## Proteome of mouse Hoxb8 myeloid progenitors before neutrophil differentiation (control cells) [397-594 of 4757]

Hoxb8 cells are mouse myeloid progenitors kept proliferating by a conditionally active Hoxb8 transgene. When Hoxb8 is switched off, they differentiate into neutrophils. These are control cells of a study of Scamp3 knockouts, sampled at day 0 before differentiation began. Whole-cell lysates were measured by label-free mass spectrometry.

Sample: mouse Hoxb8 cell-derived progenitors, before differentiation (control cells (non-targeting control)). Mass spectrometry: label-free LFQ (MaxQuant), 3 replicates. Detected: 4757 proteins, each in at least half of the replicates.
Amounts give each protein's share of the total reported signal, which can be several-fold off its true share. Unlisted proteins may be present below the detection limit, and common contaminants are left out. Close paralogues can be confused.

397. U2af1 Splicing factor U2AF 35 kDa subunit  510 ppm
398. Snd1 Staphylococcal nuclease domain-containing protein 1  510 ppm
399. Slc25a3 Solute carrier family 25 member 3  510 ppm
400. Eif3j1/Eif3j2 Eukaryotic translation initiation factor 3 subunit J-A  510 ppm
401. Api5 Apoptosis inhibitor 5  510 ppm
402. Xpo1 Exportin-1  510 ppm
403. Ptbp3 Polypyrimidine tract-binding protein 3  510 ppm
404. Ddost Dolichyl-diphosphooligosaccharide--protein glycosyltransferase 48 kDa subunit  510 ppm
405. Ube2v1 Ubiquitin-conjugating enzyme E2 variant 1  510 ppm
406. Snrpd3 Small nuclear ribonucleoprotein Sm D3  500 ppm
407. Pdcd4 Programmed cell death protein 4  500 ppm
408. Sptan1 Spectrin alpha chain, non-erythrocytic 1  500 ppm
409. Tmed9 Transmembrane emp24 domain-containing protein 9  500 ppm
410. Pdia4 Protein disulfide-isomerase A4  500 ppm
411. Ywhah 14-3-3 protein eta  500 ppm
412. Khdrbs1 KH domain-containing, RNA-binding, signal transduction-associated protein 1  500 ppm
413. Idh3a Isocitrate dehydrogenase [NAD] subunit alpha, mitochondrial  500 ppm
414. Nasp Nuclear autoantigenic sperm protein  500 ppm
415. Prdx5 Peroxiredoxin-5, mitochondrial  490 ppm
416. Gsr Glutathione reductase, mitochondrial  490 ppm
417. Rps15 Small ribosomal subunit protein uS19  490 ppm
418. Tpm3-rs7 Tropomyosin 3, related sequence 7  490 ppm
419. Fam107b Protein FAM107B  490 ppm
420. Xab2 Pre-mRNA-splicing factor SYF1  490 ppm
421. Wdr1 WD repeat-containing protein 1  490 ppm
422. Tuba1c Tubulin alpha-1C chain  490 ppm
423. Ppp1ca Serine/threonine-protein phosphatase PP1-alpha catalytic subunit  480 ppm
424. Mcm3 DNA replication licensing factor MCM3  480 ppm
425. Pde2a cGMP-dependent 3',5'-cyclic phosphodiesterase  480 ppm
426. Glod4 Glyoxalase domain-containing protein 4  480 ppm
427. Actn1 Alpha-actinin-1  480 ppm
428. Rab11b/Rab11a Ras-related protein Rab-11B  480 ppm
429. Rcc2 Protein RCC2  480 ppm
430. Eif4h Eukaryotic translation initiation factor 4H  480 ppm
431. Acot1 Acyl-coenzyme A thioesterase 1  470 ppm
432. Rbmxl1 RNA binding motif protein, X-linked-like-1  470 ppm
433. Ttc5 Tetratricopeptide repeat protein 5  470 ppm
434. Creg1 Protein CREG1  470 ppm
435. Anxa6 Annexin  460 ppm
436. H2-D1/H2-L H-2 class I histocompatibility antigen, D-B alpha chain  460 ppm
437. Txndc5 Thioredoxin domain-containing protein 5  460 ppm
438. Mcm7 DNA replication licensing factor MCM7  450 ppm
439. Acot7 Cytosolic acyl coenzyme A thioester hydrolase  450 ppm
440. Samsn1 SAM domain-containing protein SAMSN-1  450 ppm
441. Tomm20 Mitochondrial import receptor subunit TOM20 homolog  450 ppm, found in 2 of 3
442. Dnaja2 DnaJ homolog subfamily A member 2  450 ppm
443. Cdc42 Cell division control protein 42 homolog  450 ppm
444. Lman2 Vesicular integral-membrane protein VIP36  450 ppm
445. Glrx3 Glutaredoxin-3  450 ppm
446. Rsu1 Ras suppressor protein 1  450 ppm
447. Hmgb3 High mobility group protein B3  450 ppm
448. Numa1 Nuclear mitotic apparatus protein 1  450 ppm
449. Btf3 Transcription factor BTF3  440 ppm
450. Vat1 Synaptic vesicle membrane protein VAT-1 homolog  440 ppm
451. Uqcrc1 Cytochrome b-c1 complex subunit 1, mitochondrial  440 ppm
452. Cad Multifunctional protein CAD  440 ppm
453. Psme1 Proteasome activator complex subunit 1  440 ppm
454. Iqgap1 Ras GTPase-activating-like protein IQGAP1  440 ppm
455. Mthfd1 C-1-tetrahydrofolate synthase, cytoplasmic  430 ppm
456. Cox5b Cytochrome c oxidase subunit 5B, mitochondrial  430 ppm
457. Ssr4 Translocon-associated protein subunit delta  430 ppm
458. Celf2 CUGBP Elav-like family member 2  430 ppm
459. Dad1 Dolichyl-diphosphooligosaccharide--protein glycosyltransferase subunit DAD1  430 ppm
460. Psmb2 Proteasome subunit beta type-2  420 ppm
461. Tpr Nucleoprotein TPR  420 ppm
462. Lta4h Leukotriene A-4 hydrolase  420 ppm
463. Ddx21 Nucleolar RNA helicase 2  420 ppm
464. Ppid Peptidyl-prolyl cis-trans isomerase D  420 ppm
465. Ddx18 ATP-dependent RNA helicase DDX18  420 ppm
466. Wars1 Tryptophan--tRNA ligase, cytoplasmic  420 ppm
467. Eif3f Eukaryotic translation initiation factor 3 subunit F  420 ppm
468. Chordc1 Cysteine and histidine-rich domain-containing protein 1  420 ppm
469. Lgals9 Galectin-9  420 ppm
470. Uqcrc2 Cytochrome b-c1 complex subunit 2, mitochondrial  420 ppm
471. Eloc Elongin-C  420 ppm
472. Fkbp2 Peptidyl-prolyl cis-trans isomerase FKBP2  420 ppm
473. Tacc1 Transforming acidic coiled-coil-containing protein 1  420 ppm
474. Gnai2 Guanine nucleotide-binding protein G(i) subunit alpha-2  420 ppm
475. Manf Mesencephalic astrocyte-derived neurotrophic factor  420 ppm
476. Ube2d3 Ubiquitin-conjugating enzyme E2 D3  410 ppm
477. Psme3 Proteasome activator complex subunit 3  410 ppm
478. Psma1 Proteasome subunit alpha type-1  410 ppm
479. Ppa1 Inorganic pyrophosphatase  410 ppm
480. Pds5a Sister chromatid cohesion protein PDS5 homolog A  410 ppm
481. Dynll1 Dynein light chain 1, cytoplasmic  410 ppm
482. Mcm6 DNA replication licensing factor MCM6  410 ppm
483. Mars1 Methionine--tRNA ligase, cytoplasmic  410 ppm
484. Ubr2 E3 ubiquitin-protein ligase UBR2  400 ppm
485. Snrpe Small nuclear ribonucleoprotein E  400 ppm
486. Eif3c Eukaryotic translation initiation factor 3 subunit C  400 ppm
487. Acat2 Acetyl-CoA acetyltransferase, cytosolic  400 ppm
488. Flna Filamin-A  400 ppm
489. Sod2 Superoxide dismutase [Mn], mitochondrial  400 ppm
490. Csnk2b Casein kinase II subunit beta  400 ppm
491. Eif4a3 Eukaryotic initiation factor 4A-III  400 ppm
492. Nme1 Nucleoside diphosphate kinase A  400 ppm
493. Fus RNA-binding protein FUS  400 ppm
494. Cpne2 Copine-2  400 ppm
495. Srsf5 Serine/arginine-rich splicing factor 5  400 ppm
496. Ipo5 Importin-5  400 ppm
497. Mtpn Myotrophin  400 ppm
498. Tbca Tubulin-specific chaperone A  400 ppm
499. Fh Fumarate hydratase, mitochondrial  400 ppm
500. Fubp1 Far upstream element-binding protein 1  400 ppm
501. Bag2 BAG family molecular chaperone regulator 2  400 ppm
502. Atp5pf ATP synthase peripheral stalk subunit F6, mitochondrial  400 ppm
503. Prmt1 Protein arginine N-methyltransferase 1  400 ppm
504. Vcl Vinculin  390 ppm
505. Pycard Apoptosis-associated speck-like protein containing a CARD  390 ppm
506. Prkcsh Glucosidase 2 subunit beta  390 ppm
507. Rab6a Ras-related protein Rab-6A  390 ppm
508. Sarnp SAP domain-containing ribonucleoprotein  390 ppm
509. Rab7a Ras-related protein Rab-7a  390 ppm
510. Uggt1 UDP-glucose:glycoprotein glucosyltransferase 1  390 ppm
511. Dut Deoxyuridine 5'-triphosphate nucleotidohydrolase  390 ppm
512. Usp5 Ubiquitin carboxyl-terminal hydrolase 5  390 ppm
513. Ftl1 Ferritin light chain 1  390 ppm
514. Ifitm2 Interferon-induced transmembrane protein 2  390 ppm
515. Myl12b/Myl9 Myosin regulatory light chain 12B  380 ppm
516. Rhoa/Rhoc Transforming protein RhoA  380 ppm
517. Psma2 Proteasome subunit alpha type-2  380 ppm
518. Ddx1 ATP-dependent RNA helicase DDX1  380 ppm
519. Psmb8 Proteasome subunit beta type-8  380 ppm
520. Arf4 ADP-ribosylation factor 4  380 ppm
521. Etfb Electron transfer flavoprotein subunit beta  380 ppm
522. Snrpd1 Small nuclear ribonucleoprotein Sm D1  380 ppm
523. Ptpa Serine/threonine-protein phosphatase 2A activator  380 ppm
524. Cdc37 Hsp90 co-chaperone Cdc37  380 ppm
525. Mapre1 Microtubule-associated protein RP/EB family member 1  380 ppm
526. Uqcr10 Cytochrome b-c1 complex subunit 9  370 ppm
527. Nap1l4 Nucleosome assembly protein 1-like 4  370 ppm
528. Snx1 Sorting nexin-1  370 ppm
529. Hnrnpdl Heterogeneous nuclear ribonucleoprotein D-like  370 ppm
530. Sf3b1 Splicing factor 3B subunit 1  370 ppm
531. Son Protein SON  370 ppm
532. Snrnp200 U5 small nuclear ribonucleoprotein 200 kDa helicase  370 ppm
533. Wdr12 Ribosome biogenesis protein WDR12  370 ppm
534. Tmed10 Transmembrane emp24 domain-containing protein 10  370 ppm
535. Psmc3 26S proteasome regulatory subunit 6A  360 ppm
536. Csnk2a1 Casein kinase II subunit alpha  360 ppm
537. Arpc2 Actin-related protein 2/3 complex subunit 2  360 ppm
538. Atox1 Copper transport protein ATOX1  360 ppm
539. Iqgap2 Ras GTPase-activating-like protein IQGAP2  360 ppm
540. Cox7c Cytochrome c oxidase subunit 7C, mitochondrial  360 ppm
541. Vamp8 Vesicle-associated membrane protein 8  360 ppm
542. Eif3i Eukaryotic translation initiation factor 3 subunit I  360 ppm
543. Hsd17b10 3-hydroxyacyl-CoA dehydrogenase type-2  360 ppm
544. Usp48 Ubiquitin carboxyl-terminal hydrolase 48  360 ppm
545. Uap1l1 UDP-N-acetylhexosamine pyrophosphorylase-like protein 1  360 ppm
546. Anxa3 Annexin A3  360 ppm
547. Psmd7 26S proteasome non-ATPase regulatory subunit 7  360 ppm
548. Aifm1 Apoptosis-inducing factor 1, mitochondrial  360 ppm
549. Rad51 DNA repair protein RAD51 homolog 1  360 ppm
550. Mcm4 DNA replication licensing factor MCM4  360 ppm
551. Eif3d Eukaryotic translation initiation factor 3 subunit D  360 ppm
552. Rtcb RNA-splicing ligase RtcB homolog  360 ppm
553. Psmb6 Proteasome subunit beta type-6  360 ppm
554. Lamp2 Lysosome-associated membrane glycoprotein 2  350 ppm
555. Eif1ax Eukaryotic translation initiation factor 1A, X-chromosomal  350 ppm
556. Nsfl1c NSFL1 cofactor p47  350 ppm
557. Akr1b1 Aldo-keto reductase family 1 member B1  350 ppm
558. Rsl1d1 Ribosomal L1 domain-containing protein 1  350 ppm
559. Psmd13 26S proteasome non-ATPase regulatory subunit 13  350 ppm
560. Nop56 Nucleolar protein 56  350 ppm
561. Atp5f1c ATP synthase F(1) complex subunit gamma, mitochondrial  350 ppm
562. Ppp2cb Serine/threonine-protein phosphatase 2A catalytic subunit beta isoform  350 ppm
563. Dpy30 Protein dpy-30 homolog  350 ppm
564. Bub3 Mitotic checkpoint protein BUB3  350 ppm
565. Aco2 Aconitate hydratase, mitochondrial  350 ppm
566. Rnh1 Ribonuclease inhibitor  350 ppm
567. Eif3a Eukaryotic translation initiation factor 3 subunit A  350 ppm
568. Eif3g Eukaryotic translation initiation factor 3 subunit G  350 ppm
569. Hmox2 Heme oxygenase 2  340 ppm
570. Tpx2 Targeting protein for Xklp2  340 ppm
571. Gnb2 Guanine nucleotide-binding protein G(I)/G(S)/G(T) subunit beta-2  340 ppm
572. Sdha Succinate dehydrogenase [ubiquinone] flavoprotein subunit, mitochondrial  340 ppm
573. Mapk1 Mitogen-activated protein kinase 1  340 ppm
574. Tsn Translin  340 ppm
575. Srm Spermidine synthase  340 ppm
576. Gart Trifunctional purine biosynthetic protein adenosine-3  340 ppm
577. Eif3e Eukaryotic translation initiation factor 3 subunit E  340 ppm
578. Ssr3 Translocon-associated protein subunit gamma  340 ppm
579. Dnmt1 DNA (cytosine-5)-methyltransferase 1  340 ppm
580. Emb Embigin  340 ppm
581. Clta Clathrin light chain A  340 ppm
582. Tfrc Transferrin receptor protein 1  340 ppm
583. Top2a DNA topoisomerase 2-alpha  340 ppm
584. Psme2 Proteasome activator complex subunit 2  340 ppm
585. Kars1 Lysine--tRNA ligase  340 ppm
586. Psma3 Proteasome subunit alpha type-3  330 ppm
587. Hk3 Hexokinase-3  330 ppm
588. Osbpl1a Oxysterol-binding protein-related protein 1  330 ppm, found in 2 of 3
589. Dlat Dihydrolipoyllysine-residue acetyltransferase component of pyruvate dehydrogenase complex, mitochondrial  330 ppm
590. Serpinb1a Leukocyte elastase inhibitor A  330 ppm
591. Stub1 E3 ubiquitin-protein ligase CHIP  330 ppm
592. Sub1 Activated RNA polymerase II transcriptional coactivator p15  330 ppm
593. Psmd1 26S proteasome non-ATPase regulatory subunit 1  330 ppm
594. Ctsz Cathepsin Z  330 ppm